PPP2R1A – Protein phosphatase 2 scaffold subunit Aalpha, Equus caballus

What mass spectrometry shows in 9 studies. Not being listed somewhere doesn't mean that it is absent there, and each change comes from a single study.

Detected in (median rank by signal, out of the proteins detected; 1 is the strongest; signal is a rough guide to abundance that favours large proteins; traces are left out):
- right ventricle  no. 290 of 4600 (1 study)
- myofibroblasts  no. 240 of 3200 (1 study)
- uterine fluid  no. 99 of 360 (1 study)
- left ventricle  no. 430 of 3600 (2 studies, 300 to 560)
- synovial fluid  no. 200 of 670 (1 study)
- right atrium  no. 520 of 3900 (2 studies, 270 to 760)
- left atrium  no. 580 of 3100 (3 studies, 290 to 650)
- endometrium  no. 550 of 2000 (1 study)
- common digital extensor tendon  no. 860 of 3800 (1 study)
- deep digital flexor tendon  no. 890 of 3900 (1 study)
- yolk sac fluid  no. 370 of 660 (1 study)
- superficial digital flexor tendon  no. 990 of 4600 (1 study)
- articular cartilage  no. 860 of 3000 (1 study)